## Rattus norvegicus Rps6ka2 Ribosomal protein S6 kinase [F1M7N7]

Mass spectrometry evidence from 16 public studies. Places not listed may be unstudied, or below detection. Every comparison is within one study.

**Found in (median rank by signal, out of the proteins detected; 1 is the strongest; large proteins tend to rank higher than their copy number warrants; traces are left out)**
* spinal cord | no. 880 of 6700 (2 studies, 580 to 1200)
* nucleus accumbens | no. 1200 of 5900 (2 studies, 790 to 1700)
* medial amygdala | no. 1100 of 4500 (1 study)
* neurointermediate lobe of pituitary | no. 1600 of 7400 (2 studies, 1200 to 2100)
* hippocampus | no. 1700 of 5600 (5 studies, 1400 to 3400)
* cerebellar white matter | no. 2700 of 4900 (1 study)
* frontal cortex | no. 3600 of 6700 (1 study)
* bone marrow mesenchymal stromal cells | no. 5000 of 7300 (1 study)

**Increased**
* hippocampus of 8.5-month-old male rats | NHE6 knockout vs wild type | 1.3x (n=7)
* lung tissue of rats | 3 h after oleic acid vs before treatment | 2.2x (n=3)